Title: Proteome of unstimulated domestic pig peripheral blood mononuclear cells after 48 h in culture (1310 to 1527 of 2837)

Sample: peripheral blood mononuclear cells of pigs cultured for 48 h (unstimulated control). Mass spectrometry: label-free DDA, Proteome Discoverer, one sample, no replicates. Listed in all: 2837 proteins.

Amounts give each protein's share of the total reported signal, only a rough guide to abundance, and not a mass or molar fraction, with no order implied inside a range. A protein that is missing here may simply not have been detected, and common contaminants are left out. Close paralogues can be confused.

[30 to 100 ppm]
* ACAA2
* ACAD8 ACAD8 HGNC Symbol
* ACOT7 ACOT7 HGNC Symbol
* ACSS2 ACSS2 HGNC Symbol
* ACTR1A Alpha-centractin
* ADAM10 ADAM10 HGNC Symbol
* AFG3L2 AFG3L2 HGNC Symbol
* ALB ALB HGNC Symbol
* ALDH18A1 ALDH18A1 HGNC Symbol
* AP1M1 AP1M1 HGNC Symbol
* AP2A2 AP2A2 HGNC Symbol
* AP3B1 AP3B1 HumanOrth
* AP3M1 AP3M1 HGNC Symbol
* APBB1IP APBB1IP HGNC Symbol
* APOOL APOOL Clone-based (Vega)
* ARF6 ADP-ribosylation factor 6
* ARFIP1 ARFIP1 HGNC Symbol
* ARHGAP30 ARHGAP30 HGNC Symbol
* ARHGEF6 ARHGEF6 HGNC Symbol
* ARRB2 ARRB2 HGNC Symbol
* ASRGL1 ASRGL1 HGNC Symbol
* ATG3 ATG3 HGNC Symbol
* ATP2A2 ATP2A2 HGNC Symbol
* ATP5J2 ATP5J2 HumanOrth
* ATXN2L ATXN2L HGNC Symbol
* BLMH BLMH HumanOrth
* BLVRA BLVRA HGNC Symbol
* BUD31 BUD31 HGNC Symbol
* C1orf123 C1orf123 HGNC Symbol
* CARM1 CARM1 HGNC Symbol
* CASP1 CASP1 HGNC Symbol
* CASP5 CASP5 HumanOrth
* CD320 CD320 HumanOrth
* CD3D T-cell surface glycoprotein CD3 delta chain
* CD3E CD3E HGNC Symbol
* CDK6 CDK6 HGNC Symbol
* CHMP2A CHMP2A HGNC Symbol
* CISD2 CISD2 HGNC Symbol
* CNOT1 CNOT1 HGNC Symbol
* CNPY2 CNPY2 HumanOrth
* COMMD9 COMMD9 HGNC Symbol
* COPS2 COPS2 HGNC Symbol
* COPS5
* CPSF2 CPSF2 HumanOrth
* CREM CREM m-curated
* CTPS1 CTPS1 HGNC Symbol
* CUL1 CUL1 HGNC Symbol
* CYB5A
* DCK DCK HGNC Symbol
* DDX24 DDX24 HumanOrth
* DECR1
* DNAJB2 DNAJB2 HGNC Symbol
* DOK2 DOK2 HGNC Symbol
* EIF1B Eukaryotic translation initiation factor 1b
* EIF2AK2 EIF2AK2 HGNC Symbol
* EIF2S3 EIF2S3 Clone-based (Vega)
* EIF5 EIF5 HGNC Symbol
* ELANE ELANE HGNC Symbol
* EML3 EML3 HGNC Symbol
* EPB41L2 EPB41L2 HumanOrth
* ERAP2 ERAP2 HumanOrth
* ETFDH ETFDH HGNC Symbol
* EVL EVL HGNC Symbol
* EXOC1 EXOC1 HGNC Symbol
* EXOSC2 EXOSC2 HGNC Symbol
* EXOSC4 EXOSC4 HGNC Symbol
* FADD FADD m-curated
* FAH FAH HGNC Symbol
* FAS FAS HGNC Symbol
* FIP1L1 FIP1L1 HGNC Symbol
* FKBP2 FKBP2 HGNC Symbol
* FKBP3 FKBP3 HumanOrth
* FOXK2 FOXK2 HGNC Symbol
* G3BP2 G3BP2 HGNC Symbol
* GCDH GCDH HumanOrth
* GINS3 GINS3 HGNC Symbol
* GLG1 GLG1 HGNC Symbol
* GLIPR2 GLIPR2 HumanOrth
* GLYR1 GLYR1 HGNC Symbol
* GNA13 GNA13 HGNC Symbol
* GNL3 GNL3 HGNC Symbol
* GPD1L GPD1L HGNC Symbol
* GPSM3
* GRPEL1 GRPEL1 HGNC Symbol
* GSPT1 GSPT1 HGNC Symbol
* HIP1R HIP1R HGNC Symbol
* HK2
* HMBS
* HRSP12 HRSP12 HGNC Symbol
* IAH1 IAH1 HGNC Symbol
* IARS IARS HumanOrth
* IDE IDE HGNC Symbol
* IGBP1 IGBP1 HGNC Symbol
* IGHA2 IGHA2 HumanOrth
* IMPDH1 IMPDH1 HGNC Symbol
* INPP1 INPP1 HGNC Symbol
* IRF2BP1 IRF2BP1 HGNC Symbol
* ITGB1 ITGB1 HGNC Symbol
* KDSR KDSR HGNC Symbol
* LARP7 LARP7 HumanOrth
* LGALS3
* LIPA LIPA HGNC Symbol
* LMAN1 LMAN1 HGNC Symbol
* LRP1 LRP1 HumanOrth
* LRPAP1 LRPAP1 m-curated
* LRRFIP1 LRRFIP1 HumanOrth
* LSM2
* LTF
* LYN LYN HGNC Symbol
* LZIC LZIC HGNC Symbol
* M6PR M6PR HGNC Symbol
* MACF1 MACF1 HGNC Symbol
* MAPK3 MAPK3 HGNC Symbol
* MAPRE2 MAPRE2 HGNC Symbol
* MARS MARS HumanOrth
* MESDC2 MESDC2 HGNC Symbol
* MGST3
* MIC13 MIC13 m-curated
* MOB4 MOB4 HumanOrth
* MOV10 MOV10 HGNC Symbol
* MPI MPI HGNC Symbol
* MPO MPO HGNC Symbol
* MPP1 MPP1 HGNC Symbol
* MRI1 MRI1 HGNC Symbol
* MSH6 MSH6 HumanOrth
* MTDH MTDH HGNC Symbol
* MYADM MYADM HumanOrth
* NAGK NAGK HGNC Symbol
* NAXE NAXE m-curated
* NCF4 NCF4 HGNC Symbol
* NCKAP1L NCKAP1L HumanOrth
* NDUFA2 NDUFA2 HumanOrth
* NDUFS7 NDUFS7 HGNC Symbol
* NLE1 NLE1 HGNC Symbol
* NOL10 NOL10 HGNC Symbol
* NOSIP NOSIP HGNC Symbol
* NPEPL1
* NUP54 NUP54 HumanOrth
* OAT OAT HGNC Symbol
* PDHX PDHX HGNC Symbol
* PDPR PDPR HumanOrth
* PEPD PEPD HumanOrth
* PF4
* PFDN5 PFDN5 HGNC Symbol
* PFDN6 PFDN6 m-curated
* PHF11 PHF11 HGNC Symbol
* PLBD1 PLBD1 HGNC Symbol
* POLB POLB HGNC Symbol
* POLR2A POLR2A HumanOrth
* POLR2C POLR2C HGNC Symbol
* POR POR HGNC Symbol
* PPIH PPIH HGNC Symbol
* PPP5C PPP5C HGNC Symbol
* PRKAR2A
* PRKCB PRKCB HGNC Symbol
* PRKD2 PRKD2 HGNC Symbol
* PRPF31 PRPF31 HGNC Symbol
* PRPF4B PRPF4B HGNC Symbol
* PSMB7 Proteasome subunit beta type-7
* PSMD8 PSMD8 HGNC Symbol
* PSMD9 PSMD9 HumanOrth
* PSTPIP1 PSTPIP1 HGNC Symbol
* RAB10 RAB10 HGNC Symbol
* RAB11B RAB11B HGNC Symbol
* RAB2A RAB2A HumanOrth
* RAD23A RAD23A HGNC Symbol
* RBM12 RBM12 HumanOrth
* RBM4 RBM4 m-curated
* RCN2 RCN2 HGNC Symbol
* RIPK1 RIPK1 HGNC Symbol
* RNF114
* RPL26 RPL26 HumanOrth
* RPL29 Large ribosomal subunit protein eL29
* RUFY1 RUFY1 HGNC Symbol
* SEC13 SEC13 HGNC Symbol
* SEC23B SEC23B HGNC Symbol
* SEC24C SEC24C HGNC Symbol
* SEPHS1 SEPHS1 HumanOrth
* SKAP1 SKAP1 HGNC Symbol
* SLC25A12 SLC25A12 HGNC Symbol
* SLC25A4 SLC25A4 HGNC Symbol
* SLC25A5
* SMC4 SMC4 HGNC Symbol
* SNCG
* SP140 SP140 HGNC Symbol
* SPCS2 SPCS2 HGNC Symbol
* SRRM2 SRRM2 HGNC Symbol
* SRSF9 SRSF9 HGNC Symbol
* STAG2 STAG2 HGNC Symbol
* TBCB TBCB m-curated
* TBL1Y TBL1Y HGNC Symbol
* THOC2 THOC2 HGNC Symbol
* THOC3 THOC3 HGNC Symbol
* TIPRL TIPRL HGNC Symbol
* TMED2 TMED2 HGNC Symbol
* TMEM43 TMEM43 HGNC Symbol
* TMX1 TMX1 HGNC Symbol
* TOMM40 TOMM40 HGNC Symbol
* TRAPPC3 TRAPPC3 HGNC Symbol
* TRMT1 TRMT1 HumanOrth
* TSFM TSFM HGNC Symbol
* TSG101 TSG101 HumanOrth
* TST TST HGNC Symbol
* TUBB6 TUBB6 HGNC Symbol
* TXNRDC TXNRDC m-curated
* UBA5 UBA5 HGNC Symbol
* UBE2Z UBE2Z HGNC Symbol
* UBQLN1 UBQLN1 HGNC Symbol
* UCHL3 UCHL3 HGNC Symbol
* UFL1 UFL1 HumanOrth
* UROD UROD HGNC Symbol
* VBP1 VBP1 HGNC Symbol
* VPS26A VPS26A HGNC Symbol
* WBP11 WBP11 HGNC Symbol
* WDR5 WDR5 HGNC Symbol
* WDR82 WDR82 HGNC Symbol
* XPO7 XPO7 HGNC Symbol
* YBX1 YBX1 HGNC Symbol